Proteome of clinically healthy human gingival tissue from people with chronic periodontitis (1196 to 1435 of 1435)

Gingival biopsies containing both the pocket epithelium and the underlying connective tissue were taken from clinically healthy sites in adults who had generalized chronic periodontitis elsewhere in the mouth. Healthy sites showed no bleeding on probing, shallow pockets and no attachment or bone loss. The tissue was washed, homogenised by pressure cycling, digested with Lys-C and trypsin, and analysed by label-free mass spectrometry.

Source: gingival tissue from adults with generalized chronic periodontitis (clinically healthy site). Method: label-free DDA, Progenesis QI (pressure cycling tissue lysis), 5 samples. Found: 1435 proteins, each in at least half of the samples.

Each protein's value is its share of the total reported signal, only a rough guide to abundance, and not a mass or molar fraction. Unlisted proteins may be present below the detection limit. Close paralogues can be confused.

1196. UBAP2L, Ubiquitin-associated protein 2-like  19 ppm
1197. PDCD5, Programmed cell death protein 5  19 ppm
1198. EHD4/EHD3, EH domain-containing protein 4  19 ppm
1199. GSTA3, Glutathione S-transferase A3  19 ppm
1200. RDX, Radixin  19 ppm
1201. MYH10, Myosin-10  19 ppm
1202. NDUFB4, NADH dehydrogenase [ubiquinone] 1 beta subcomplex subunit 4  19 ppm
1203. MCCC2, Methylcrotonoyl-CoA carboxylase beta chain, mitochondrial  19 ppm
1204. SARNP, SAP domain-containing ribonucleoprotein  19 ppm
1205. CSK, Tyrosine-protein kinase CSK  18 ppm
1206. NAPRT, Nicotinate phosphoribosyltransferase  18 ppm
1207. APOE, Apolipoprotein E  18 ppm
1208. PEF1, Peflin  18 ppm
1209. PFDN5, Prefoldin subunit 5  18 ppm
1210. TECR, Very-long-chain enoyl-CoA reductase  18 ppm
1211. EMD, Emerin  18 ppm
1212. ATP6V1G1, V-type proton ATPase subunit G 1  18 ppm
1213. RALB/RALA, Ras-related protein Ral-B  18 ppm
1214. DHRS4/DHRS4L1/DHRS4L2, Dehydrogenase/reductase SDR family member 4  18 ppm
1215. ACADM, Medium-chain specific acyl-CoA dehydrogenase, mitochondrial  18 ppm
1216. LAMA3, Laminin subunit alpha-3  18 ppm
1217. LYPD3, Ly6/PLAUR domain-containing protein 3  18 ppm
1218. ISOC1, Isochorismatase domain-containing protein 1  17 ppm
1219. FAM25A/FAM25C/FAM25G, Protein FAM25A  17 ppm
1220. SPCS2, Signal peptidase complex subunit 2  17 ppm
1221. BAG3, BAG family molecular chaperone regulator 3  17 ppm
1222. UFL1, E3 UFM1-protein ligase 1  17 ppm
1223. SLK, STE20-like serine/threonine-protein kinase  17 ppm
1224. UCHL3, Ubiquitin carboxyl-terminal hydrolase isozyme L3  17 ppm
1225. UBQLN2, Ubiquilin-2  17 ppm
1226. HUWE1, E3 ubiquitin-protein ligase HUWE1  16 ppm
1227. SEPTIN8, Septin-8  16 ppm
1228. STT3A, Dolichyl-diphosphooligosaccharide--protein glycosyltransferase subunit STT3A  16 ppm
1229. SEC23A, Protein transport protein Sec23A  16 ppm
1230. BICD2, Protein bicaudal D homolog 2  16 ppm
1231. DNPH1, 5-hydroxymethyl-dUMP N-hydrolase  16 ppm
1232. TSPO, Translocator protein  16 ppm
1233. ASPRV1, Retroviral-like aspartic protease 1  16 ppm
1234. FKBP2, Peptidyl-prolyl cis-trans isomerase FKBP2  16 ppm
1235. CLIP1, CAP-Gly domain-containing linker protein 1  16 ppm
1236. ANXA3, Annexin A3  16 ppm
1237. ITGA2B, Integrin alpha-IIb  16 ppm
1238. SNRPA1, U2 small nuclear ribonucleoprotein A'  16 ppm
1239. AARS1, Alanine--tRNA ligase, cytoplasmic  16 ppm
1240. GIPC1, PDZ domain-containing protein GIPC1  16 ppm
1241. PPIC, Peptidyl-prolyl cis-trans isomerase C  16 ppm
1242. PICALM, Phosphatidylinositol-binding clathrin assembly protein  15 ppm
1243. SNRNP70, U1 small nuclear ribonucleoprotein 70 kDa  15 ppm
1244. ENSA, Alpha-endosulfine  15 ppm
1245. AKR1B1, Aldo-keto reductase family 1 member B1  15 ppm
1246. APPL1, DCC-interacting protein 13-alpha  15 ppm
1247. ATP1B1, Sodium/potassium-transporting ATPase subunit beta-1  15 ppm
1248. IGKV1-16, Immunoglobulin kappa variable 1-16  15 ppm
1249. ELOB, Elongin-B  15 ppm
1250. CHCHD3, MICOS complex subunit MIC19  15 ppm
1251. PSMD5, 26S proteasome non-ATPase regulatory subunit 5  15 ppm
1252. PITHD1, PITH domain-containing protein 1  15 ppm
1253. ERLIN2, Erlin-2  15 ppm
1254. UBXN1, UBX domain-containing protein 1  15 ppm
1255. TWF1, Twinfilin-1  15 ppm
1256. UBE2M, NEDD8-conjugating enzyme Ubc12  15 ppm
1257. SNRNP200, U5 small nuclear ribonucleoprotein 200 kDa helicase  15 ppm
1258. ERLIN1, Erlin-1  15 ppm
1259. ALDH6A1, Methylmalonate-semialdehyde/malonate-semialdehyde dehydrogenase [acylating], mitochondrial  14 ppm
1260. LRRFIP1/LRRFIP2, Leucine-rich repeat flightless-interacting protein 1  14 ppm
1261. SNCA, Alpha-synuclein  14 ppm
1262. EML2, Echinoderm microtubule-associated protein-like 2  14 ppm
1263. LV103_HUMAN, Ig lambda chain V-I region NEW  14 ppm
1264. RPS4Y2, Small ribosomal subunit protein eS4, Y isoform 2  14 ppm
1265. CYFIP1/CYFIP2, Cytoplasmic FMR1-interacting protein 1  14 ppm
1266. UBE2V2, Ubiquitin-conjugating enzyme E2 variant 2  14 ppm
1267. C5, Complement C5  14 ppm
1268. CLNS1A, Methylosome subunit pICln  14 ppm
1269. SLC25A4, ADP/ATP translocase 1  14 ppm
1270. DIABLO, Diablo IAP-binding mitochondrial protein  14 ppm
1271. IDH3B, Isocitrate dehydrogenase [NAD] subunit beta, mitochondrial  14 ppm
1272. DST, Dystonin  14 ppm
1273. KRT75, Keratin, type II cytoskeletal 75  14 ppm
1274. UBA6, Ubiquitin-like modifier-activating enzyme 6  14 ppm
1275. ACLY, ATP-citrate synthase  14 ppm
1276. NIT2, Omega-amidase NIT2  14 ppm
1277. PCK2, Phosphoenolpyruvate carboxykinase [GTP], mitochondrial  14 ppm
1278. TOMM22, Mitochondrial import receptor subunit TOM22 homolog  13 ppm
1279. GFPT1/GFPT2, Glutamine--fructose-6-phosphate aminotransferase [isomerizing] 1  13 ppm
1280. TACC2, Transforming acidic coiled-coil-containing protein 2  13 ppm
1281. PRKCDBP, Protein kinase C delta-binding protein  13 ppm
1282. ALDH16A1, Aldehyde dehydrogenase family 16 member A1  13 ppm
1283. LBR, Delta(14)-sterol reductase LBR  13 ppm
1284. ERGIC1, Endoplasmic reticulum-Golgi intermediate compartment protein 1  13 ppm
1285. KPNA4, Importin subunit alpha-3  13 ppm
1286. OXSR1, Serine/threonine-protein kinase OSR1  13 ppm
1287. TBCA, Tubulin-specific chaperone A  13 ppm
1288. PRCP, Lysosomal Pro-X carboxypeptidase  13 ppm
1289. RPA1, Replication protein A 70 kDa DNA-binding subunit  13 ppm
1290. STT3B, Dolichyl-diphosphooligosaccharide--protein glycosyltransferase subunit STT3B  13 ppm
1291. PCYT1A/PCYT1B, Choline-phosphate cytidylyltransferase A  13 ppm
1292. TJP1, Tight junction protein 1  13 ppm
1293. RAB3C/RAB3D, Ras-related protein Rab-3C  13 ppm
1294. CHMP2A, Charged multivesicular body protein 2a  12 ppm
1295. VWA5A, von Willebrand factor A domain-containing protein 5A  12 ppm
1296. ME1, NADP-dependent malic enzyme  12 ppm
1297. MAPK13/MAPK8/MAPK12/…, Mitogen-activated protein kinase 13  12 ppm
1298. ABI1, Abl interactor 1  12 ppm
1299. SERPIND1, Heparin cofactor 2  12 ppm
1300. CLINT1, Clathrin interactor 1  12 ppm
1301. NIPSNAP3A/NIPSNAP3B, Protein NipSnap homolog 3A  12 ppm
1302. USP7, Ubiquitin carboxyl-terminal hydrolase 7  12 ppm
1303. EIF3M, Eukaryotic translation initiation factor 3 subunit M  12 ppm
1304. PDXK, Pyridoxal kinase  12 ppm
1305. EGFR, Epidermal growth factor receptor  12 ppm
1306. PFKP, ATP-dependent 6-phosphofructokinase, platelet type  11 ppm
1307. TNXB, Tenascin-X  11 ppm
1308. TPP2, Tripeptidyl-peptidase 2  11 ppm
1309. RBBP4/RBBP7, Histone-binding protein RBBP4  11 ppm
1310. PLCD1, 1-phosphatidylinositol 4,5-bisphosphate phosphodiesterase delta-1  11 ppm
1311. CPVL, Probable serine carboxypeptidase CPVL  11 ppm
1312. RAC1, Ras-related C3 botulinum toxin substrate 1  11 ppm
1313. PRKACA/PRKACG, cAMP-dependent protein kinase catalytic subunit alpha  11 ppm
1314. VSIG10L, V-set and immunoglobulin domain-containing protein 10-like  11 ppm
1315. CEACAM1/CEACAM5, Cell adhesion molecule CEACAM1  11 ppm
1316. CD14, Monocyte differentiation antigen CD14  11 ppm
1317. AP3B1, AP-3 complex subunit beta-1  11 ppm
1318. TBL2, Transducin beta-like protein 2  11 ppm
1319. RCC1, Regulator of chromosome condensation  11 ppm
1320. ABHD10, Palmitoyl-protein thioesterase ABHD10, mitochondrial  11 ppm
1321. SEC24C, Protein transport protein Sec24C  11 ppm
1322. NCKAP1, Nck-associated protein 1  11 ppm
1323. NDUFA6, NADH dehydrogenase [ubiquinone] 1 alpha subcomplex subunit 6  10 ppm
1324. SNX6, Sorting nexin-6  10 ppm
1325. EPHX2, Bifunctional epoxide hydrolase 2  10 ppm
1326. MYO1B, Unconventional myosin-Ib  10 ppm
1327. GRB2, Growth factor receptor-bound protein 2  10 ppm
1328. ERP44, Endoplasmic reticulum resident protein 44  9.9 ppm
1329. SRP54, Signal recognition particle subunit SRP54  9.9 ppm
1330. TPR, Nucleoprotein TPR  9.7 ppm
1331. ENAH, Protein enabled homolog  9.7 ppm
1332. NOMO3, BOS complex subunit NOMO3  9.7 ppm
1333. TKFC, Triokinase/FMN cyclase  9.7 ppm
1334. FBN1, Fibrillin-1  9.6 ppm
1335. STMN1, Stathmin  9.6 ppm
1336. DIAPH1, Protein diaphanous homolog 1  9.6 ppm
1337. NT5C2, Cytosolic purine 5'-nucleotidase  9.6 ppm
1338. GCN1, Stalled ribosome sensor GCN1  9.5 ppm
1339. CAB39/CAB39L, Calcium-binding protein 39  9.3 ppm
1340. ERAP1, Endoplasmic reticulum aminopeptidase 1  9.3 ppm
1341. RCC2, Protein RCC2  9.3 ppm
1342. CNN3, Calponin-3  9.2 ppm
1343. IDE, Insulin-degrading enzyme  9.2 ppm
1344. GCLC, Glutamate--cysteine ligase catalytic subunit  9.1 ppm
1345. SRM, Spermidine synthase  9 ppm
1346. MMP9, Matrix metalloproteinase-9  9 ppm
1347. DSC1, Desmocollin-1  8.8 ppm
1348. PML, Protein PML  8.8 ppm
1349. TPPP3, Tubulin polymerization-promoting protein family member 3  8.7 ppm
1350. SH3GLB1, Endophilin-B1  8.5 ppm
1351. TNPO1, Transportin-1  8.4 ppm
1352. BCLAF1, Bcl-2-associated transcription factor 1  8.2 ppm
1353. RCN1, Reticulocalbin-1  8.2 ppm
1354. PALLD, Palladin  8.2 ppm
1355. IGKV1-17, Immunoglobulin kappa variable 1-17  8 ppm
1356. ACIN1, Apoptotic chromatin condensation inducer in the nucleus  7.9 ppm
1357. LYZ, Lysozyme C  7.9 ppm
1358. NDUFB5, NADH dehydrogenase [ubiquinone] 1 beta subcomplex subunit 5, mitochondrial  7.9 ppm
1359. MANF, Mesencephalic astrocyte-derived neurotrophic factor  7.9 ppm
1360. PPP3CA, Protein phosphatase 3 catalytic subunit alpha  7.8 ppm
1361. APMAP, Adipocyte plasma membrane-associated protein  7.8 ppm
1362. TRIM16/TRIM16L, Tripartite motif-containing protein 16  7.8 ppm
1363. UPF1, Regulator of nonsense transcripts 1  7.8 ppm
1364. IARS2, Isoleucine--tRNA ligase, mitochondrial  7.7 ppm
1365. SHTN1, Shootin-1  7.7 ppm
1366. ALPL, Alkaline phosphatase, tissue-nonspecific isozyme  7.6 ppm
1367. RAB27B, Ras-related protein Rab-27B  7.6 ppm
1368. EPS15L1, Epidermal growth factor receptor substrate 15-like 1  7.2 ppm
1369. FDPS, Farnesyl pyrophosphate synthase  7.2 ppm
1370. DLG1, Disks large homolog 1  7.2 ppm
1371. SNTB2, Beta-2-syntrophin  7.1 ppm
1372. SDCBP2, Syntenin-2  7.1 ppm
1373. TOM1L2, TOM1-like protein 2  7.1 ppm
1374. RPRD1B, Regulation of nuclear pre-mRNA domain-containing protein 1B  7 ppm
1375. NUCKS1, Nuclear ubiquitous casein and cyclin-dependent kinase substrate 1  6.9 ppm
1376. NNMT, Nicotinamide N-methyltransferase  6.9 ppm
1377. EIF3J, Eukaryotic translation initiation factor 3 subunit J  6.8 ppm
1378. VASP, Vasodilator-stimulated phosphoprotein  6.7 ppm
1379. OAT, Ornithine aminotransferase, mitochondrial  6.7 ppm
1380. HV306_HUMAN, Ig heavy chain V-III region BUT  6.6 ppm
1381. TFRC, Transferrin receptor protein 1  6.6 ppm
1382. SURF4, Surfeit locus protein 4  6.5 ppm
1383. DDX39A, ATP-dependent RNA helicase DDX39A  6.5 ppm
1384. PMVK, Phosphomevalonate kinase  6.4 ppm
1385. MYO1D, Unconventional myosin-Id  6.4 ppm
1386. PTK7, Inactive tyrosine-protein kinase 7  6.3 ppm
1387. GOT1, Aspartate aminotransferase, cytoplasmic  6.3 ppm
1388. PPP1CC, Serine/threonine-protein phosphatase PP1-gamma catalytic subunit  6.2 ppm
1389. GNA13, Guanine nucleotide-binding protein subunit alpha-13  6.1 ppm
1390. HPRT1, Hypoxanthine-guanine phosphoribosyltransferase  6 ppm
1391. SH3GLB2, Endophilin-B2  5.7 ppm
1392. KV403_HUMAN, Ig kappa chain V-IV region JI  5.7 ppm
1393. ABLIM1, Actin-binding LIM protein 1  5.6 ppm
1394. EPB41L1, Band 4.1-like protein 1  5.6 ppm
1395. PIR, Pirin  5.6 ppm
1396. POR, NADPH--cytochrome P450 reductase  5.6 ppm
1397. MACROH2A2, Core histone macro-H2A.2  5.5 ppm
1398. NUDC, Nuclear migration protein nudC  5.5 ppm
1399. GNAI1, Guanine nucleotide-binding protein G(i) subunit alpha-1  5.3 ppm
1400. TCEA1, Transcription elongation factor A protein 1  5.1 ppm
1401. KV102_HUMAN, Ig kappa chain V-I region AU  4.8 ppm
1402. AMBP, Protein AMBP  4.7 ppm
1403. SERPINB8/SERPINB6, Serpin B8  4.7 ppm
1404. PRPF8, Pre-mRNA-processing-splicing factor 8  4.6 ppm
1405. EMC1, ER membrane protein complex subunit 1  4.6 ppm
1406. ME2, NAD-dependent malic enzyme, mitochondrial  4.4 ppm
1407. NDUFA12, NADH dehydrogenase [ubiquinone] 1 alpha subcomplex subunit 12  4.4 ppm
1408. EXOC4, Exocyst complex component 4  4.3 ppm
1409. TJP2, Tight junction protein 2  4.2 ppm
1410. ALDH1L2, Mitochondrial 10-formyltetrahydrofolate dehydrogenase  4 ppm
1411. ARPP19, cAMP-regulated phosphoprotein 19  3.8 ppm
1412. FAM83G, Protein FAM83G  3.7 ppm
1413. TOR1AIP1, Torsin-1A-interacting protein 1  3.7 ppm
1414. GGT5, Glutathione hydrolase 5 proenzyme  3.6 ppm
1415. SEPTIN5/SEPTIN4, Septin-5  3.6 ppm
1416. PTGFRN, Prostaglandin F2 receptor negative regulator  3.4 ppm
1417. HRNR, Hornerin  3.4 ppm
1418. HEXB, Beta-hexosaminidase subunit beta  3.1 ppm
1419. HMGN3, High mobility group nucleosome-binding domain-containing protein 3  3.1 ppm
1420. MYBBP1A, Myb-binding protein 1A  3.1 ppm
1421. PSMB7, Proteasome subunit beta type-7  3.1 ppm
1422. REEP5, Receptor expression-enhancing protein 5  2.9 ppm
1423. HAPLN1, Hyaluronan and proteoglycan link protein 1  2.9 ppm
1424. GSTM1/GSTM4, Glutathione S-transferase Mu 1  2.8 ppm
1425. CYBA, Cytochrome b-245 light chain  2.8 ppm
1426. MACF1, Microtubule-actin cross-linking factor 1, isoforms 1/2/3/4/5  2.8 ppm
1427. SMARCC2/SMARCC1, SWI/SNF complex subunit SMARCC2  2.4 ppm
1428. C4BPA, C4b-binding protein alpha chain  2.3 ppm
1429. NQO1, NAD(P)H dehydrogenase [quinone] 1  2.2 ppm
1430. MYH11, Myosin-11  2 ppm
1431. ATAD3A/ATAD3C, ATPase family AAA domain-containing protein 3A  2 ppm
1432. LMO7, LIM domain only protein 7  1.8 ppm
1433. CCDC6, Coiled-coil domain-containing protein 6  1.6 ppm
1434. GMPPA, Mannose-1-phosphate guanylyltransferase regulatory subunit alpha  1.6 ppm
1435. PRTN3, Myeloblastin  1.1 ppm